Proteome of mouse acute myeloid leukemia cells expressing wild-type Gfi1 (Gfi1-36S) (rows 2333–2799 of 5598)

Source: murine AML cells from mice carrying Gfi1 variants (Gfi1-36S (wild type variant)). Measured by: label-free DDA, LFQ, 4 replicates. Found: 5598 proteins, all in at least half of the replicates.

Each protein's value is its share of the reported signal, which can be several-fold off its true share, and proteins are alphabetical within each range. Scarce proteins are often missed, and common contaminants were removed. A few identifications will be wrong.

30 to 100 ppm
9930111J21Rik2; Abcf3; Acadsb; Acap1; Acsf3; Acsl5; Actn3; Actr1b; Adap1; Ado; Adrm1; Agfg1; Agk; Ahcyl1; Akap13; Akr1b10; Aldh3a2; Aldh6a1; Alox5ap.
Anapc5; Anks1a; Ap2s1; Ap3m1; Apip; Arfgef2; Arhgap26; Arl1; Arl6ip1; Armc6; Armt1; Arrb1; Asf1a; Asns; Atad2b; Atf7ip; Atg3; Atp5me; Aurkb.
Bacc1; Bag1; Baz2b; Bcat2; Bms1; Bod1l; Bptf; Brat1; Bri3bp; Brk1; Bud31; Camk1; Cand2; Carhsp1; Casp7; Ccna2; Ccnk; Ccnt1; Ccs.
Ccz1; Cd2ap; Cd63; Cdc16; Cdc73; Cep131; Cers2; Cfp; Chaf1b; Chchd2; Chd1; Chd8; Chlsn; Ciao1; Ciao3; Cirbp; Cisd1; Cisd2; Clasp1.
Clcc1; Clptm1; Clpx; Cmas; Cmtr1; Cnot2; Cnot3; Cnpy4; Cog7; Commd3; Commd7; Commd8; Cops7a; Copz1; Cpsf7; Cpt1a; Cr1l; Crip1; Csnk1a1.
Csnk2a2; Cstdc4; Cux1; Cwc15; Cyp4f3; Cyp51a1; Czib; Daglb; Dars2; Dcaf7; Dcp1a; Dcxr; Ddx20; Ddx27; Ddx3y; Ddx47; Denr; Dhodh; Dhrs7.
Dhx16; Dhx37; Dlg1; Dnajb6; Dpm1; Drap1; Dtx3l; Dync1li2; Dynlrb1; Dynlt1; Eed; Efl1; Ehbp1l1; Ehmt2; Eif2ak2; Eif2b1; Eipr1; Elf1; Emg1.
Ensa; Eny2; Ep400; Eps15; Erbin; Ergic1; Erlin2; Exoc1; Exoc6; Exoc7; Exosc2; Exosc3; Exosc4; Exosc7; Exosc9; Ezh2; Fadd; Faf1; Fam114a2.
Fanci; Fau; Fcer1g; Fech; Flad1; Foxk1; Fyb1; Gba1; Gbp7; Gemin4; Gigyf2; Gimap4; Gla; Gltp; Gna13; Gnaq; Golga3; Golga5; Gphn.
Gpsm3; Grwd1; Gtf2b; Gtf3c1; Gtf3c4; Habp2; Hbs1l; Hccs; Heatr3; Heatr5b; Helb; Hells; Hmgb3; Hp; Hspa4l; Hvcn1; Ifi204; Igbp1; Igsf6.
Ikbkg; IntS13; Ints7; Ints9; Irgm1; Ist1; Itch; Itga1; Itsn2; Jak1; Kat7; Kif2a; Kif2c; Kifc5b; Klc4; Kyat3; Lactb; Lancl1; Larp4b.
Las1l; Lcn2; Lgals3bp; Lipe; Lrrc20; LRWD1; Lsm2; Lsm3; Ltn1; Luc7l; Macroh2a2; Mafg; Magt1; Map2k4; Map4k1; Mark2; Mast3; Mbd2; Mboat7.
Mcee; Mcemp1; Mcfd2; Mecr; Med1; Men1; Mepce; Mfap1; Mgat1; Milr1; Mmut; Mocs3; Mon2; Mrpl12; Mrpl37; Mrps2; Mrps30; Mrps31; Mtcl2.
Mthfd2; Mtr; Mtx1; Mtx2; Mycbp; Myh7/Myh6; Myo1c; Nae1; Nagpa; Nbas; Ncapd3; Ncapg2; Ndc1; Ndufa11; Ndufa12; Ndufa2; Ndufa6; Ndufa7; Ndufb4.
Ndufb6; Ndufb7; Ndufb9; Ndufc2; Ndufs5; Nelfa; Nelfcd; Nemf; Neu1; Nfs1; Nfu1; Nif3l1; Nifk; Nin; Nit2; Nle1; Nlrx1; Noc4l; Nop14.
Nr3c1; Nrm; Nsd2; Nsdhl; Nt5dc1; Nubp1; Nudcd1; Nudt2; Nudt3; Nufip2; Olfm4; Os9; Oxr1; Pak1ip1; Pals2; Papss1; Pbdc1; Pcyt2; Pdcl3.
Pdlim1; Pdxdc1; Pef1; Pelo; Pex5; Phf3; Pin4; Pla2g4a; Plcb2; Plekhg4; Pml; Pofut1; Poldip2; Pole; Polr2e; Polr2h; Polr2i; Pon2; Ppan.
Ppih; Ppil2; Ppil4; Ppm1b; Ppme1; Ppp1cc; Ppp1r10; Ppwd1; Prkar2b; Prorsd1; Prrc2a; Psme4; Psmg4; Ptcd3; Ptgs1; Ptk2b; Ptpn18; Ptpn2; Pura.
Pus1; Pwp2; Pym1; Splicing factor C9orf78 homolog (Q3TQI7); Rab18; Rab35; Rad23a; Ranbp9; Rbm22; Rbm26; Rbm6; Rbm7; Rcor1; Reps1; Rnf114; Rnf20; Rock1; Rpf2; Rpl7l1.
Rpp30; Rrp7a; Rrs1; Rtf1; Rtn1; S100a1; Sars2; Scaf11; Scaf8; Scrib; Sdhc; Sec23a; Setd2; Sgip1; Sgk3; Sirt2; Skic2; Skic3; Slc25a10.
Slc4a1ap; Smad2/Smad3; Smc6; Smg1; Sms; Snap29; Snx12; Snx4; Sp1; Spag9; Specc1; Sptlc2; Sra1; Srp14; Srp9; Srsf9; Stam2; Stim1; Stx12.
Stx4; Sun1; Taf15; Tax1bp1; Tbc1d13; Tbc1d2b; Tbk1; Tex10; Thada; Thoc3; Tkfc; Tm7sf3; Tmco1; Tmed3; Tmed4; Tmem214; Tnpo2; Tollip; Tomm22.
Top3b; Tor1b; Tor3a; Tp53bp1; Tpm2; Tpx2; Tra2a; Tram1; Trappc3; Trex1; Trim33; Trip11; Trip13; Trir; Trmt1l; Trmt6; Tsr1; Tubb1; Tubgcp2.
Uba3; Ubash3a; Ube2a; Ube2c; Ubfd1; Ubl4a; Ufm1; Usp25; Usp3; Utp18; Vamp3; Virma; Vps45; Vps50; Vps53; Vwa8; Washc4; Washc5; Wdr33.
Wdr55; Wdr75; Wdr91; Xpc; Xpot; Xrcc1; Xrn1; Yme1l1; Zc3h14; Zc3hc1; Znf22.